## Cytohesin 1 (CYTH1) in Sus scrofa

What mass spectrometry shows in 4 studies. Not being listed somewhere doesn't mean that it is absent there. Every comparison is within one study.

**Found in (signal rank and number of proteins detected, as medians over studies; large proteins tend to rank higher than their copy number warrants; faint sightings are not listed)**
* peripheral blood mononuclear cells | #920 of 2800 (1 study)
* lung | #2600 of 6100 (1 study)
* pancreas | #3000 of 6900 (1 study)
* caudate nucleus | #3500 of 5100 (1 study)